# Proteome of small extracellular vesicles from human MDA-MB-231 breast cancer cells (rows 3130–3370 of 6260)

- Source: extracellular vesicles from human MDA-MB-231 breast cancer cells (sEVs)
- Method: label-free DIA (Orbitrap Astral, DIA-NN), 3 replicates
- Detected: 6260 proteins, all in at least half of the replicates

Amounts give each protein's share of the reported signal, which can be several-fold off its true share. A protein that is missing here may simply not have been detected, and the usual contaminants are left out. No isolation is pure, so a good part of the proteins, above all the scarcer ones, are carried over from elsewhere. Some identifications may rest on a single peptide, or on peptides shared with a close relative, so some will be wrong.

Rank,Symbol,Accession,Name,Share (ppm),Detected in,Annotated in
3130,AGPAT2,O15120,1-acyl-sn-glycerol-3-phosphate acyltransferase beta,22,3/3,endoplasmic reticulum
3131,BAX,Q07812,Apoptosis regulator BAX,22,3/3,mitochondrion and cytoplasm
3132,UBLCP1,Q8WVY7,Ubiquitin-like domain-containing CTD phosphatase 1,22,3/3,nucleus
3133,RAI14,Q9P0K7,Ankycorbin,22,3/3,cytoplasm and cytoskeleton
3134,ERLIN2,O94905,Erlin-2,22,3/3,endoplasmic reticulum
3135,CHMP4A,Q9BY43,Charged multivesicular body protein 4a,22,3/3,cytoplasmic vesicle membrane and late endosome membrane
3136,NAA16,Q6N069,"N-alpha-acetyltransferase 16, NatA auxiliary subunit",22,3/3,
3137,MRPL45,Q9BRJ2,Large ribosomal subunit protein mL45,22,3/3,mitochondrion
3138,UVRAG,Q9P2Y5,UV radiation resistance-associated gene protein,22,3/3,late endosome and lysosome
3139,LANCL2,Q9NS86,LanC-like protein 2,22,3/3,nucleus and cytoplasm
3140,ALG5,Q9Y673,Dolichyl-phosphate beta-glucosyltransferase,22,3/3,endoplasmic reticulum
3141,DNASE1L1,P49184,Deoxyribonuclease-1-like 1,22,3/3,endoplasmic reticulum
3142,MTHFD1L,Q6UB35,"Monofunctional C1-tetrahydrofolate synthase, mitochondrial",22,3/3,mitochondrion
3143,TTC38,Q5R3I4,Tetratricopeptide repeat protein 38,22,3/3,
3144,MED1,Q15648,Mediator of RNA polymerase II transcription subunit 1,22,3/3,nucleus
3145,TJP1,Q07157,Tight junction protein 1,22,3/3,cell membrane and cell junction
3146,TTC7B,Q86TV6,Tetratricopeptide repeat protein 7B,22,3/3,cytoplasm and cytosol
3147,S100A16,Q96FQ6,Protein S100-A16,22,3/3,nucleus and nucleolus
3148,URB1,O60287,Nucleolar pre-ribosomal-associated protein 1,22,3/3,nucleus and nucleolus
3149,EHBP1L1,Q8N3D4,EH domain-binding protein 1-like protein 1,22,3/3,endosome
3150,WDR35,Q9P2L0,WD repeat-containing protein 35,22,3/3,cytoplasm and cytoskeleton
3151,HINT1,P49773,Adenosine 5'-monophosphoramidase HINT1,22,3/3,cytoplasm and nucleus
3152,ACYP1,P07311,Acylphosphatase-1,22,3/3,
3153,THRAP3,Q9Y2W1,Thyroid hormone receptor-associated protein 3,22,3/3,nucleus and nucleoplasm
3154,ASCC3,Q8N3C0,Activating signal cointegrator 1 complex subunit 3,22,3/3,nucleus and cytoplasm
3155,PCDHGB1,Q9Y5G3,Protocadherin gamma-B1,22,3/3,cell membrane
3156,MERTK,Q12866,Tyrosine-protein kinase Mer,22,3/3,cell membrane
3157,POLR3A,O14802,DNA-directed RNA polymerase III subunit RPC1,22,3/3,nucleus and cytoplasm
3158,SMAP1,Q8IYB5,Stromal membrane-associated protein 1,22,3/3,cell membrane
3159,SDC2,P34741,Syndecan-2,22,3/3,membrane
3160,NOP14,P78316,Nucleolar protein 14,22,3/3,nucleus and nucleolus
3161,RB1,P06400,Retinoblastoma-associated protein,22,3/3,nucleus and cytoplasm
3162,HECTD4,Q9Y4D8,Probable E3 ubiquitin-protein ligase HECTD4,22,3/3,membrane
3163,ST3GAL2,Q16842,"CMP-N-acetylneuraminate-beta-galactosamide-alpha-2,3-sialyltransferase 2",22,3/3,Golgi and secreted
3164,PABPN1,Q86U42,Polyadenylate-binding protein 2,22,3/3,nucleus and cytoplasm
3165,LIFR,P42702,Leukemia inhibitory factor receptor,22,3/3,cell membrane and secreted
3166,DTD1,Q8TEA8,D-aminoacyl-tRNA deacylase 1,22,3/3,nucleus and cytoplasm
3167,TAF7,Q15545,Transcription initiation factor TFIID subunit 7,22,3/3,nucleus
3168,UBE4B,O95155,Ubiquitin conjugation factor E4 B,22,3/3,cytoplasm and nucleus
3169,OSBPL10,Q9BXB5,Oxysterol-binding protein-related protein 10,22,3/3,cytoplasm and cytoskeleton
3170,AP4E1,Q9UPM8,AP-4 complex subunit epsilon-1,22,3/3,Golgi
3171,STK16,O75716,Serine/threonine-protein kinase 16,22,3/3,cytoplasm and perinuclear region
3172,PPCS,Q9HAB8,Phosphopantothenate--cysteine ligase,22,3/3,
3173,PLD2,O14939,Phospholipase D2,22,3/3,cell membrane
3174,SLC1A3,P43003,Excitatory amino acid transporter 1,22,3/3,cell membrane
3175,TRRAP,Q9Y4A5,Transformation/transcription domain-associated protein,22,3/3,nucleus
3176,PTGES2,Q9H7Z7,Prostaglandin E synthase 2,22,3/3,Golgi and cytoplasm
3177,NAE1,Q13564,NEDD8-activating enzyme E1 regulatory subunit,22,3/3,cell membrane
3178,TMEM94,Q12767,Transmembrane protein 94,22,3/3,endoplasmic reticulum
3179,DGLUCY,Q7Z3D6,"D-glutamate cyclase, mitochondrial",22,3/3,mitochondrion
3180,MRPS16,Q9Y3D3,Small ribosomal subunit protein bS16m,22,2/3,mitochondrion
3181,KIF2C,Q99661,Kinesin-like protein KIF2C,22,3/3,cytoplasm and cytoskeleton
3182,RBM25,P49756,RNA-binding protein 25,22,3/3,nucleus and cytoplasm
3183,FER,P16591,Tyrosine-protein kinase Fer,22,3/3,cytoplasm and cytoskeleton
3184,SCAF4,O95104,SR-related and CTD-associated factor 4,22,3/3,nucleus
3185,TANC1,Q9C0D5,Protein TANC1,22,3/3,postsynaptic density
3186,PSMB8,P28062,Proteasome subunit beta type-8,22,3/3,cytoplasm and nucleus
3187,SDHA,P31040,"Succinate dehydrogenase [ubiquinone] flavoprotein subunit, mitochondrial",22,3/3,mitochondrion
3188,MED17,Q9NVC6,Mediator of RNA polymerase II transcription subunit 17,22,3/3,nucleus
3189,TMEM161B,Q8NDZ6,Transmembrane protein 161B,22,3/3,cell membrane
3190,TTC27,Q6P3X3,Tetratricopeptide repeat protein 27,22,3/3,
3191,RASA2,Q15283,Ras GTPase-activating protein 2,22,3/3,cytoplasm and perinuclear region
3192,ARIH1,Q9Y4X5,E3 ubiquitin-protein ligase ARIH1,22,3/3,cytoplasm and nucleus
3193,PYCR2,Q96C36,Pyrroline-5-carboxylate reductase 2,22,3/3,cytoplasm and mitochondrion
3194,CLEC3B,P05452,Tetranectin,22,3/3,secreted
3195,ILDR2,Q71H61,Immunoglobulin-like domain-containing receptor 2,22,3/3,endoplasmic reticulum and cell junction
3196,ADGRL2,O95490,Adhesion G protein-coupled receptor L2,22,3/3,postsynaptic cell membrane
3197,TRAPPC4,Q9Y296,Trafficking protein particle complex subunit 4,22,3/3,postsynaptic cell membrane and Golgi
3198,CHM,P24386,Rab proteins geranylgeranyltransferase component A 1,22,3/3,cytoplasm and cytosol
3199,SLC26A11,Q86WA9,Sodium-independent sulfate anion transporter,22,3/3,cell membrane and lysosome
3200,NCKIPSD,Q9NZQ3,NCK-interacting protein with SH3 domain,22,3/3,nucleus
3201,MEN1,O00255,Menin,22,3/3,nucleus
3202,TPP1,O14773,Tripeptidyl-peptidase 1,22,3/3,lysosome and melanosome
3203,CSTF3,Q12996,Cleavage stimulation factor subunit 3,22,3/3,nucleus
3204,AAK1,Q2M2I8,AP2-associated protein kinase 1,22,3/3,cell membrane and membrane
3205,ATAD1,Q8NBU5,Outer mitochondrial transmembrane helix translocase,22,3/3,mitochondrion and peroxisome
3206,TRIM26,Q12899,Tripartite motif-containing protein 26,22,3/3,cytoplasm and nucleus
3207,P4HA2,O15460,Prolyl 4-hydroxylase subunit alpha-2,22,3/3,endoplasmic reticulum
3208,ACY1,Q03154,Aminoacylase-1,22,3/3,cytoplasm
3209,SYAP1,Q96A49,Synapse-associated protein 1,22,3/3,cytoplasm and perinuclear region
3210,CEP97,Q8IW35,Centrosomal protein of 97 kDa,22,3/3,cytoplasm and cytoskeleton
3211,DIAPH2,O60879,Protein diaphanous homolog 2,22,3/3,cytoplasm and cytosol
3212,PRXL2A,Q9BRX8,Peroxiredoxin-like 2A,21,3/3,cytoplasm and secreted
3213,RCC1L,Q96I51,RCC1-like G exchanging factor-like protein,21,3/3,mitochondrion
3214,KEAP1,Q14145,Kelch-like ECH-associated protein 1,21,3/3,cytoplasm and nucleus
3215,MAN1B1,Q9UKM7,"Endoplasmic reticulum mannosyl-oligosaccharide 1,2-alpha-mannosidase",21,3/3,endoplasmic reticulum
3216,NCBP2,P52298,Nuclear cap-binding protein subunit 2,21,3/3,nucleus and cytoplasm
3217,CHST3,Q7LGC8,Carbohydrate sulfotransferase 3,21,3/3,Golgi
3218,SAA2,P0DJI9,Serum amyloid A-2 protein,21,3/3,secreted
3219,FAM114A1,Q8IWE2,Protein NOXP20,21,3/3,cytoplasm
3220,PRPF3,O43395,U4/U6 small nuclear ribonucleoprotein Prp3,21,3/3,nucleus
3221,PRCP,P42785,Lysosomal Pro-X carboxypeptidase,21,3/3,lysosome
3222,CIAO1,O76071,Probable cytosolic iron-sulfur protein assembly protein CIAO1,21,3/3,cytoplasm
3223,GUCD1,Q96NT3,Protein GUCD1,21,3/3,
3224,MARS2,Q96GW9,"Methionine--tRNA ligase, mitochondrial",21,3/3,mitochondrion
3225,SEMA7A,O75326,Semaphorin-7A,21,3/3,cell membrane
3226,CEBPZ,Q03701,CCAAT/enhancer-binding protein zeta,21,3/3,nucleus
3227,MAP3K20,Q9NYL2,Mitogen-activated protein kinase kinase kinase 20,21,3/3,cytoplasm and nucleus
3228,TRAPPC1,Q9Y5R8,Trafficking protein particle complex subunit 1,21,3/3,Golgi and endoplasmic reticulum
3229,TOR1A,O14656,Torsin-1A,21,3/3,endoplasmic reticulum and nucleus
3230,SIPA1L3,O60292,Signal-induced proliferation-associated 1-like protein 3,21,3/3,apical cell membrane
3231,IFT56,A0AVF1,Intraflagellar transport protein 56,21,3/3,cell projection and cilium
3232,URM1,Q9BTM9,Ubiquitin-related modifier 1,21,3/3,cytoplasm
3233,VPS37A,Q8NEZ2,Vacuolar protein sorting-associated protein 37A,21,3/3,late endosome membrane and nucleus
3234,DCAF8,Q5TAQ9,DDB1- and CUL4-associated factor 8,21,3/3,nucleus and cytoplasm
3235,RAB24,Q969Q5,Ras-related protein Rab-24,21,3/3,cytoplasm and cytosol
3236,NUF2,Q9BZD4,Kinetochore protein Nuf2,21,3/3,nucleus and chromosome
3237,MTMR1,Q13613,Phosphatidylinositol-3-phosphate phosphatase MTMR1,21,3/3,cell membrane and cytoplasm
3238,NIFK,Q9BYG3,MKI67 FHA domain-interacting nucleolar phosphoprotein,21,3/3,nucleus and nucleolus
3239,LAMC2,Q13753,Laminin subunit gamma-2,21,3/3,secreted and extracellular space
3240,ATG5,Q9H1Y0,Autophagy protein 5,21,3/3,cytoplasm and preautophagosomal structure membrane
3241,GMFB,P60983,Glia maturation factor beta,21,3/3,
3242,SF1,Q15637,Splicing factor 1,21,3/3,nucleus
3243,SEPTIN8,Q92599,Septin-8,21,3/3,cytoplasm and cytoskeleton
3244,CTSA,P10619,Lysosomal protective protein,21,3/3,lysosome
3245,TTC17,Q96AE7,Tetratricopeptide repeat protein 17,21,3/3,cytoplasm and cell membrane
3246,MRPS2,Q9Y399,Small ribosomal subunit protein uS2m,21,3/3,mitochondrion
3247,POLE,Q07864,DNA polymerase epsilon catalytic subunit A,21,3/3,nucleus
3248,HDHD3,Q9BSH5,Haloacid dehalogenase-like hydrolase domain-containing protein 3,21,3/3,
3249,PMM2,O15305,Phosphomannomutase 2,21,3/3,cytoplasm
3250,WDR18,Q9BV38,WD repeat-containing protein 18,21,3/3,nucleus and nucleolus
3251,LCMT1,Q9UIC8,Leucine carboxyl methyltransferase 1,21,3/3,
3252,URGCP,Q8TCY9,Up-regulator of cell proliferation,21,3/3,cytoplasm and nucleus
3253,MOXD1,Q6UVY6,DBH-like monooxygenase protein 1,21,3/3,endoplasmic reticulum
3254,RHOT1,Q8IXI2,Mitochondrial Rho GTPase 1,21,3/3,mitochondrion
3255,DNAJB11,Q9UBS4,DnaJ homolog subfamily B member 11,21,3/3,endoplasmic reticulum
3256,SPCS2,Q15005,Signal peptidase complex subunit 2,21,3/3,endoplasmic reticulum
3257,SYMPK,Q92797,Symplekin,21,3/3,cytoplasm and cytoskeleton
3258,MED24,O75448,Mediator of RNA polymerase II transcription subunit 24,21,3/3,nucleus
3259,DNAJC8,O75937,DnaJ homolog subfamily C member 8,21,3/3,nucleus
3260,DHRSX,Q8N5I4,Polyprenol dehydrogenase,21,3/3,lipid droplet and secreted
3261,MUC1,P15941,Mucin-1,21,3/3,apical cell membrane and secreted
3262,ALG11,Q2TAA5,"GDP-Man:Man(3)GlcNAc(2)-PP-Dol alpha-1,2-mannosyltransferase",21,3/3,endoplasmic reticulum
3263,VWF,P04275,von Willebrand factor,21,3/3,secreted and extracellular space
3264,JPT1,Q9UK76,Jupiter microtubule associated homolog 1,21,3/3,nucleus and cytoplasm
3265,TRIM38,O00635,E3 ubiquitin-protein ligase TRIM38,21,3/3,cytoplasm
3266,MAP4K5,Q9Y4K4,Mitogen-activated protein kinase kinase kinase kinase 5,21,3/3,cytoplasm
3267,FBXW11,Q9UKB1,F-box/WD repeat-containing protein 11,21,3/3,cytoplasm and nucleus
3268,SMYD3,Q9H7B4,Histone-lysine N-methyltransferase SMYD3,21,3/3,cytoplasm and nucleus
3269,PPP3CB,P16298,Serine/threonine-protein phosphatase 2B catalytic subunit beta isoform,21,3/3,cytoplasm
3270,PBLD,P30039,Phenazine biosynthesis-like domain-containing protein,21,3/3,
3271,RPP38,P78345,Ribonuclease P protein subunit p38,21,3/3,nucleus and nucleolus
3272,TMEM43,Q9BTV4,Transmembrane protein 43,21,3/3,endoplasmic reticulum and nucleus
3273,RIOX1,Q9H6W3,Ribosomal oxygenase 1,21,3/3,nucleus and nucleolus
3274,IDUA,P35475,Alpha-L-iduronidase,21,3/3,lysosome
3275,KIF13B,Q9NQT8,Kinesin-like protein KIF13B,21,3/3,cytoplasm and cytoskeleton
3276,NAGS,Q8N159,"N-acetylglutamate synthase, mitochondrial",21,3/3,mitochondrion
3277,GGH,Q92820,Gamma-glutamyl hydrolase,21,3/3,secreted and extracellular space
3278,SLC35C2,Q9NQQ7,Solute carrier family 35 member C2,21,3/3,Golgi and endoplasmic reticulum
3279,NBEAL1,Q6ZS30,Neurobeachin-like protein 1,21,3/3,
3280,LDLRAD3,Q86YD5,Low-density lipoprotein receptor class A domain-containing protein 3,21,3/3,cell membrane
3281,KIAA2013,Q8IYS2,Uncharacterized protein KIAA2013,21,3/3,membrane
3282,CASP8,Q14790,Caspase-8,21,3/3,cytoplasm and nucleus
3283,ARMC9,Q7Z3E5,LisH domain-containing protein ARMC9,21,3/3,cytoplasm and cytoskeleton
3284,SLC35F6,Q8N357,Solute carrier family 35 member F6,21,3/3,mitochondrion and lysosome
3285,NLN,Q9BYT8,"Neurolysin, mitochondrial",21,3/3,mitochondrion and cytoplasm
3286,ZFYVE16,Q7Z3T8,Zinc finger FYVE domain-containing protein 16,21,3/3,cytoplasm and early endosome membrane
3287,VPS35L,Q7Z3J2,VPS35 endosomal protein-sorting factor-like,21,3/3,membrane and endosome
3288,RASAL2,Q9UJF2,Ras GTPase-activating protein nGAP,21,3/3,
3289,INHBA,P08476,Inhibin beta A chain,21,3/3,secreted
3290,CLPP,Q16740,"ATP-dependent Clp protease proteolytic subunit, mitochondrial",21,3/3,mitochondrion
3291,LAS1L,Q9Y4W2,Ribosomal biogenesis protein LAS1L,21,3/3,nucleus and nucleolus
3292,DCAF16,Q9NXF7,DDB1- and CUL4-associated factor 16,21,3/3,nucleus
3293,CCDC6,Q16204,Coiled-coil domain-containing protein 6,21,3/3,cytoplasm and cytoskeleton
3294,DNAJC3,Q13217,DnaJ homolog subfamily C member 3,21,3/3,endoplasmic reticulum
3295,LPP,Q93052,Lipoma-preferred partner,20,3/3,nucleus and cytoplasm
3296,TP53BP1,Q12888,TP53-binding protein 1,20,3/3,nucleus and chromosome
3297,LLGL2,Q6P1M3,LLGL scribble cell polarity complex component 2,20,3/3,cytoplasm
3298,CANT1,Q8WVQ1,Soluble calcium-activated nucleotidase 1,20,3/3,endoplasmic reticulum and Golgi
3299,LIG1,P18858,DNA ligase 1,20,3/3,nucleus
3300,SLC27A1,Q6PCB7,Long-chain fatty acid transport protein 1,20,3/3,cell membrane and endomembrane system
3301,RABGEF1,Q9UJ41,Rab5 GDP/GTP exchange factor,20,3/3,cytoplasm and early endosome
3302,WDR3,Q9UNX4,WD repeat-containing protein 3,20,3/3,nucleus and nucleolus
3303,ETHE1,O95571,"Persulfide dioxygenase ETHE1, mitochondrial",20,3/3,cytoplasm and nucleus
3304,PFKFB2,O60825,"6-phosphofructo-2-kinase/fructose-2,6-bisphosphatase 2",20,3/3,
3305,REEP3,Q6NUK4,Receptor expression-enhancing protein 3,20,3/3,endoplasmic reticulum
3306,EBNA1BP2,Q99848,Probable rRNA-processing protein EBP2,20,3/3,nucleus and nucleolus
3307,RPS6KA1,Q15418,Ribosomal protein S6 kinase alpha-1,20,3/3,nucleus and cytoplasm
3308,MED23,Q9ULK4,Mediator of RNA polymerase II transcription subunit 23,20,3/3,nucleus
3309,SNAP47,Q5SQN1,Synaptosomal-associated protein 47,20,3/3,endomembrane system and cytoplasm
3310,ALDH18A1,P54886,Delta-1-pyrroline-5-carboxylate synthase,20,3/3,mitochondrion
3311,AMDHD2,Q9Y303,N-acetylglucosamine-6-phosphate deacetylase,20,3/3,
3312,EPS15L1,Q9UBC2,Epidermal growth factor receptor substrate 15-like 1,20,3/3,cell membrane and nucleus
3313,TVP23B,Q9NYZ1,Golgi apparatus membrane protein TVP23 homolog B,20,3/3,membrane
3314,SMURF1,Q9HCE7,E3 ubiquitin-protein ligase SMURF1,20,3/3,cytoplasm and cell membrane
3315,TOP3B,O95985,DNA topoisomerase 3-beta-1,20,3/3,
3316,SYT2,Q8N9I0,Synaptotagmin-2,20,3/3,cytoplasmic vesicle and secretory vesicle
3317,AJUBA,Q96IF1,LIM domain-containing protein ajuba,20,3/3,cytoplasm and cytoskeleton
3318,TFIP11,Q9UBB9,Tuftelin-interacting protein 11,20,3/3,cytoplasm and nucleus
3319,ATP1A3,P13637,Sodium/potassium-transporting ATPase subunit alpha-3,20,3/3,cell membrane
3320,MPDU1,O75352,Mannose-P-dolichol utilization defect 1 protein,20,3/3,membrane
3321,NGLY1,Q96IV0,Peptide-N(4)-(N-acetyl-beta-glucosaminyl)asparagine amidase,20,3/3,cytoplasm
3322,ARHGAP12,Q8IWW6,Rho GTPase-activating protein 12,20,3/3,
3323,TBC1D24,Q9ULP9,TBC1 domain family member 24,20,3/3,cell membrane and cytoplasm
3324,AP4M1,O00189,AP-4 complex subunit mu-1,20,3/3,Golgi and early endosome
3325,PXN,P49023,Paxillin,20,3/3,cytoplasm and cytoskeleton
3326,STT3B,Q8TCJ2,Dolichyl-diphosphooligosaccharide--protein glycosyltransferase subunit STT3B,20,3/3,endoplasmic reticulum
3327,STAT5B,P51692,Signal transducer and activator of transcription 5B,20,3/3,cytoplasm and nucleus
3328,SLC35A5,Q9BS91,UDP-sugar transporter protein SLC35A5,20,3/3,Golgi
3329,AUP1,Q9Y679,Lipid droplet-regulating VLDL assembly factor AUP1,20,3/3,endoplasmic reticulum and lipid droplet
3330,PFN2,P35080,Profilin-2,20,3/3,cytoplasm and cytoskeleton
3331,RNF123,Q5XPI4,E3 ubiquitin-protein ligase RNF123,20,3/3,cytoplasm
3332,CC2D1B,Q5T0F9,Coiled-coil and C2 domain-containing protein 1B,20,3/3,nucleus
3333,ITFG1,Q8TB96,T-cell immunomodulatory protein,20,3/3,secreted and membrane
3334,PGAP6,Q9HCN3,Post-GPI attachment to proteins factor 6,20,3/3,cell membrane and lysosome
3335,NUDT16,Q96DE0,U8 snoRNA-decapping enzyme,20,3/3,nucleus and nucleoplasm
3336,NDUFA2,O43678,NADH dehydrogenase [ubiquinone] 1 alpha subcomplex subunit 2,20,3/3,mitochondrion
3337,EIF2B2,P49770,Translation initiation factor eIF2B subunit beta,20,3/3,cytoplasm and cytosol
3338,ELP2,Q6IA86,Elongator complex protein 2,20,3/3,cytoplasm and nucleus
3339,LAYN,Q6UX15,Layilin,20,3/3,membrane
3340,MTCL1,Q9Y4B5,Microtubule cross-linking factor 1,20,3/3,lateral cell membrane and apical cell membrane
3341,CNOT10,Q9H9A5,CCR4-NOT transcription complex subunit 10,20,3/3,cytoplasm and nucleus
3342,AKAP9,Q99996,A-kinase anchor protein 9,20,3/3,Golgi and cytoplasm
3343,EPM2AIP1,Q7L775,EPM2A-interacting protein 1,20,3/3,endoplasmic reticulum
3344,PPFIBP1,Q86W92,Liprin-beta-1,20,3/3,cytoplasm and cell cortex
3345,PIP4K2C,Q8TBX8,Phosphatidylinositol 5-phosphate 4-kinase type-2 gamma,20,3/3,endoplasmic reticulum and cytoplasm
3346,VPS37D,Q86XT2,Vacuolar protein sorting-associated protein 37D,20,3/3,late endosome membrane
3347,LARP7,Q4G0J3,La-related protein 7,20,3/3,nucleus and nucleoplasm
3348,PIK3CB,P42338,"Phosphatidylinositol 4,5-bisphosphate 3-kinase catalytic subunit beta isoform",20,3/3,cytoplasm and nucleus
3349,AKT1S1,Q96B36,Proline-rich AKT1 substrate 1,20,3/3,cytoplasm and cytosol
3350,ZNF511,Q8NB15,Zinc finger protein 511,20,3/3,nucleus
3351,PGAM5,Q96HS1,"Serine/threonine-protein phosphatase PGAM5, mitochondrial",20,3/3,mitochondrion
3352,NTMT1,Q9BV86,N-terminal Xaa-Pro-Lys N-methyltransferase 1,20,3/3,nucleus
3353,DHFR,P00374,Dihydrofolate reductase,20,3/3,mitochondrion and cytoplasm
3354,SLC30A7,Q8NEW0,Zinc transporter 7,20,3/3,Golgi and cytoplasmic vesicle
3355,CLCN3,P51790,H(+)/Cl(-) exchange transporter 3,20,3/3,early endosome membrane and late endosome membrane
3356,LTBR,P36941,Tumor necrosis factor receptor superfamily member 3,20,3/3,membrane
3357,CDCA3,Q99618,Cell division cycle-associated protein 3,20,3/3,cytoplasm and cytosol
3358,FRMD4A,Q9P2Q2,FERM domain-containing protein 4A,20,3/3,cytoplasm and cytoskeleton
3359,SDAD1,Q9NVU7,Protein SDA1 homolog,20,3/3,nucleus and nucleolus
3360,TMEM222,Q9H0R3,Transmembrane protein 222,20,3/3,membrane and cell projection
3361,SCYL2,Q6P3W7,SCY1-like protein 2,20,3/3,cytoplasmic vesicle and clathrin-coated vesicle
3362,RMND5A,Q9H871,E3 ubiquitin-protein transferase RMND5A,20,3/3,nucleus and nucleoplasm
3363,GTF2F2,P13984,General transcription factor IIF subunit 2,20,3/3,nucleus
3364,SPAG5,Q96R06,Sperm-associated antigen 5,20,3/3,cytoplasm and cytoskeleton
3365,SLC46A3,Q7Z3Q1,Lysosomal proton-coupled steroid conjugate and bile acid symporter SLC46A3,20,3/3,lysosome
3366,ERBB2,P04626,Receptor tyrosine-protein kinase erbB-2,20,3/3,cell membrane and cell projection
3367,LEPROT,O15243,Leptin receptor gene-related protein,20,3/3,Golgi and endosome membrane
3368,C17orf75,Q9HAS0,Protein Njmu-R1,20,3/3,Golgi and cytoplasmic vesicle
3369,DCAF1,Q9Y4B6,DDB1- and CUL4-associated factor 1,20,3/3,cytoplasm and nucleus
3370,FBXO7,Q9Y3I1,F-box only protein 7,20,3/3,cytoplasm and nucleus